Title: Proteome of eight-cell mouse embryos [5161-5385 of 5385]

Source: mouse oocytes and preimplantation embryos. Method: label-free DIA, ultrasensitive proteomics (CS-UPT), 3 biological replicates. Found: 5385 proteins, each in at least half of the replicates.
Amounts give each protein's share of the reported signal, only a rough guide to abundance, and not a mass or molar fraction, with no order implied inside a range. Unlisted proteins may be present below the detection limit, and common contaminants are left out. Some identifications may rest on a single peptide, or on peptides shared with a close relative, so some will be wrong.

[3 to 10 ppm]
gene_name,protein_name
Akap13,A-kinase anchor protein 13
Ark2n,Protein ARK2N
Arl15,ADP-ribosylation factor-like protein 15
Arxes1/Arxes2,Adipocyte-related X-chromosome expressed sequence 1
Bltp3b,Bridge-like lipid transfer protein family member 3B
Ccnl1,Cyclin-L1
Cebpg,CCAAT/enhancer-binding protein gamma
Champ1,Chromosome alignment-maintaining phosphoprotein 1
Coa6,Cytochrome c oxidase assembly factor 6 homolog
Col7a1,Collagen alpha-1(VII) chain
Dffa,DNA fragmentation factor subunit alpha
Dgcr8,Microprocessor complex subunit DGCR8
Dnajc10,DnaJ homolog subfamily C member 10
Dsg2,Desmoglein-2
Eapp,E2F-associated phosphoprotein
Edrf1,Erythroid differentiation-related factor 1
Efr3a,Protein EFR3 homolog A
Ehmt2,Histone-lysine N-methyltransferase EHMT2
Epb41l4b,Band 4.1-like protein 4B
Eya3,Protein phosphatase EYA3
Fam185a,Protein FAM185A
Fbxo28,F-box only protein 28
Gas2l3,GAS2-like protein 3
Gne,Bifunctional UDP-N-acetylglucosamine 2-epimerase/N-acetylmannosamine kinase
Gpatch8,G patch domain-containing protein 8
Gpr107,Protein GPR107
H6pd,GDH/6PGL endoplasmic bifunctional protein
Heatr5b,HEAT repeat-containing protein 5B
Ice2,Little elongation complex subunit 2
Il6st,Interleukin-6 receptor subunit beta
Ilvbl,2-hydroxyacyl-CoA lyase 2
Ints5,Integrator complex subunit 5
Kalrn,Kalirin
Katnbl1,KATNB1-like protein 1
Kif15,Kinesin-like protein KIF15
Klc4,Kinesin light chain 4
Lpp,Lipoma-preferred partner homolog
Med14,Mediator of RNA polymerase II transcription subunit 14
Med16,Mediator of RNA polymerase II transcription subunit 16
Mex3c,RNA-binding E3 ubiquitin-protein ligase MEX3C
Mfsd14b,Hippocampus abundant transcript-like protein 1
Mmtag2,Multiple myeloma tumor-associated protein 2 homolog
Mrpl44,Large ribosomal subunit protein mL44
Mttp,Microsomal triglyceride transfer protein large subunit
Mvk,Mevalonate kinase
Ndufaf1,"Complex I intermediate-associated protein 30, mitochondrial"
Nek9,Serine/threonine-protein kinase Nek9
Nelfb,Negative elongation factor B
Ntaq1,Protein N-terminal glutamine amidohydrolase
Ormdl3,ORM1-like protein 3
P01670,Ig kappa chain V-III region PC 6684
Pdrg1,p53 and DNA damage-regulated protein 1
Pef1,Peflin
Phf8,Histone lysine demethylase PHF8
Phkg2,"Phosphorylase b kinase gamma catalytic chain, liver/testis isoform"
Pias1/Pias2,E3 SUMO-protein ligase PIAS1
Plin2,Perilipin-2
Pmf1,Polyamine-modulated factor 1
Ppp1r13l,RelA-associated inhibitor
Ppp6r2,Serine/threonine-protein phosphatase 6 regulatory subunit 2
Ptpn13,Tyrosine-protein phosphatase non-receptor type 13
Q8BGC1,UPF0489 protein C5orf22 homolog
Q922M7,Ashwin
Rabl6,Rab-like protein 6
Rbms2,"RNA-binding motif, single-stranded-interacting protein 2"
Rgs3,Regulator of G-protein signaling 3
Rpusd2,Pseudouridylate synthase RPUSD2
Serinc1,Serine incorporator 1
Slc25a12,"Electrogenic aspartate/glutamate antiporter SLC25A12, mitochondrial"
Slc35b1,Solute carrier family 35 member B1
Slc6a7,Sodium-dependent proline transporter
Smg6,Telomerase-binding protein EST1A
Smim20,Small integral membrane protein 20
Surf2,Surfeit locus protein 2
Tet2,Methylcytosine dioxygenase TET2
Tjp3,Tight junction protein ZO-3
Topors,E3 ubiquitin-protein ligase Topors
Trim71,E3 ubiquitin-protein ligase TRIM71
Tsc2,Tuberin
Ttf1,Transcription termination factor 1
Unc79,Protein unc-79 homolog
Wbp4,WW domain-binding protein 4
Wdr62,WD repeat-containing protein 62
Wee2,Wee1-like protein kinase 2
Znf365,Protein ZNF365
Znfx1,NFX1-type zinc finger-containing protein 1
Zrsr2,U2 small nuclear ribonucleoprotein auxiliary factor 35 kDa subunit-related protein 2

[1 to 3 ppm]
gene,name
Alg14,UDP-N-acetylglucosamine transferase subunit ALG14
Ammecr1l,AMMECR1-like protein
Asah1,Acid ceramidase
Atxn10,Ataxin-10
Bag4,BAG family molecular chaperone regulator 4
Bcs1l,Mitochondrial chaperone BCS1
Btc,Probetacellulin
Cadm1,Cell adhesion molecule 1
Ccar2,Cell cycle and apoptosis regulator protein 2
Ccnb2,G2/mitotic-specific cyclin-B2
Cd81,CD81 antigen
Cdca3,Cell division cycle-associated protein 3
Cdh17,Cadherin-17
Chchd5,Coiled-coil-helix-coiled-coil-helix domain-containing protein 5
Cnih4,Protein cornichon homolog 4
Ctdspl2,CTD small phosphatase-like protein 2
D1Pas1,Putative ATP-dependent RNA helicase Pl10
Ddx3y,ATP-dependent RNA helicase DDX3Y
Ddx55,ATP-dependent RNA helicase DDX55
Dlg5,Disks large homolog 5
Dnajc17,DnaJ homolog subfamily C member 17
Edem2,ER degradation-enhancing alpha-mannosidase-like protein 2
Ephb3,Ephrin type-B receptor 3
Fancd2,Fanconi anemia group D2 protein homolog
Fnip1,Folliculin-interacting protein 1
Gata4,Transcription factor GATA-4
Gins2,DNA replication complex GINS protein PSF2
Gkap1,G kinase-anchoring protein 1
Gli3,Transcriptional activator GLI3
Grb10,Growth factor receptor-bound protein 10
Hook2,Protein Hook homolog 2
Hp1bp3,Heterochromatin protein 1-binding protein 3
Ints12,Integrator complex subunit 12
Ints14,Integrator complex subunit 14
Ints2,Integrator complex subunit 2
Irs4,Insulin receptor substrate 4
Kansl3,KAT8 regulatory NSL complex subunit 3
Katnb1,Katanin p80 WD40 repeat-containing subunit B1
Khnyn,Protein KHNYN
Klc3,Kinesin light chain 3
Klf4,Krueppel-like factor 4
Krtcap2,Dolichyl-diphosphooligosaccharide--protein glycosyltransferase subunit KCP2
Lama5,Laminin subunit alpha-5
Leng8,Leukocyte receptor cluster member 8 homolog
Leprot,Leptin receptor gene-related protein
Lmtk2,Serine/threonine-protein kinase LMTK2
Lpcat3,Lysophospholipid acyltransferase 5
Lsp1,Lymphocyte-specific protein 1
Ltn1,E3 ubiquitin-protein ligase listerin
Mak16,Protein MAK16 homolog
Map3k7,Mitogen-activated protein kinase kinase kinase 7
Med12,Mediator of RNA polymerase II transcription subunit 12
Med31,Mediator of RNA polymerase II transcription subunit 31
Mettl5,rRNA N(6)-adenosine-methyltransferase METTL5
Mocs1,Molybdenum cofactor biosynthesis protein 1
Morc2a,ATPase MORC2A
Mrpl20,Large ribosomal subunit protein bL20m
Mrs2,"Magnesium transporter MRS2 homolog, mitochondrial"
Myo1d,Unconventional myosin-Id
Myo1e,Unconventional myosin-Ie
Myrf,Myelin regulatory factor
Ndufb1,NADH dehydrogenase [ubiquinone] 1 beta subcomplex subunit 1
Nelfcd,Negative elongation factor D
Nfkb2,Nuclear factor NF-kappa-B p100 subunit
Nfya,Nuclear transcription factor Y subunit alpha
Notch2,Neurogenic locus notch homolog protein 2
Nrxn1,Neurexin-1-beta
Nubp1,Cytosolic Fe-S cluster assembly factor NUBP1
Nxt1,NTF2-related export protein 1
Ormdl1/Ormdl2,ORM1-like protein 1
Ostm1,Osteopetrosis-associated transmembrane protein 1
Paxip1,PAX-interacting protein 1
Peak1,Inactive tyrosine-protein kinase PEAK1
Pi4ka,Phosphatidylinositol 4-kinase alpha
Ppp1r9b,Neurabin-2
Ppt1,Palmitoyl-protein thioesterase 1
Prrc1,Protein PRRC1
Rapgef5,Rap guanine nucleotide exchange factor 5
Rbfa,"Putative ribosome-binding factor A, mitochondrial"
Rbm4,RNA-binding protein 4
Rbm44,RNA-binding protein 44
Riok1,Serine/threonine-protein kinase RIO1
Rnf111,E3 ubiquitin-protein ligase Arkadia
Rpp25,Ribonuclease P protein subunit p25
Rtf2,Replication termination factor 2
Sap25,Histone deacetylase complex subunit SAP25
Saysd1,SAYSvFN domain-containing protein 1
Sdhaf1,"Succinate dehydrogenase assembly factor 1, mitochondrial"
Sdr9c7,Short-chain dehydrogenase/reductase family 9C member 7
Sh3d19,SH3 domain-containing protein 19
Ska1,SKA complex subunit 1
Slc1a5,Neutral amino acid transporter B(0)
Slc7a8,Large neutral amino acids transporter small subunit 2
Smarcal1,SWI/SNF-related matrix-associated actin-dependent regulator of chromatin subfamily A-like protein 1
Smg5,Nonsense-mediated mRNA decay factor SMG5
Smim12,Small integral membrane protein 12
Snap47,Synaptosomal-associated protein 47
Stat2,Signal transducer and activator of transcription 2
Stxbp5,Syntaxin-binding protein 5
Taf1,Transcription initiation factor TFIID subunit 1
Taf4b,Transcription initiation factor TFIID subunit 4B
Taf6l,TAF6-like RNA polymerase II p300/CBP-associated factor-associated factor 65 kDa subunit 6L
Tgif2,Homeobox protein TGIF2
Tmco6,Transmembrane and coiled-coil domain-containing protein 6
Tspan7,Tetraspanin-7
Tti1,TELO2-interacting protein 1 homolog
Usf1,Upstream stimulatory factor 1
Vps26c,Vacuolar protein sorting-associated protein 26C
Vps28,Vacuolar protein sorting-associated protein 28 homolog
Vps37a,Vacuolar protein sorting-associated protein 37A
Xiap,E3 ubiquitin-protein ligase XIAP
Yeats2,YEATS domain-containing protein 2
Yif1a,Protein YIF1A
Zbtb17,Zinc finger and BTB domain-containing protein 17
Zdhhc5,Palmitoyltransferase ZDHHC5
Zfyve26,Zinc finger FYVE domain-containing protein 26
Zmym2,Zinc finger MYM-type protein 2
Znf330,Zinc finger protein 330
Znrf2,E3 ubiquitin-protein ligase ZNRF2

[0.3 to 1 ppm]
gene,protein_name
B4galt3,"Beta-1,4-galactosyltransferase 3"
Bcl7a,B-cell CLL/lymphoma 7 protein family member A
Custos,Protein CUSTOS
Grn,Progranulin
Kif18a,Kinesin-like protein KIF18A
Lrp6,Low-density lipoprotein receptor-related protein 6
Nfx1,Transcriptional repressor NF-X1
Nmes1,Normal mucosa of esophagus-specific gene 1 protein
Plpp6,Polyisoprenoid diphosphate/phosphate phosphohydrolase PLPP6
Ppp1r15b,Protein phosphatase 1 regulatory subunit 15B
Prkci,Protein kinase C iota type
Q5XFZ0,UPF0711 protein C18orf21 homolog
Supt7l,STAGA complex 65 subunit gamma
Tab3,TGF-beta-activated kinase 1 and MAP3K7-binding protein 3
Tor1aip2,"Torsin-1A-interacting protein 2, isoform IFRG15"
Tspan31,Tetraspanin-31
Ubiad1,UbiA prenyltransferase domain-containing protein 1
Znf326,DBIRD complex subunit ZNF326

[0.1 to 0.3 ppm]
gene,protein
Tns3,Tensin-3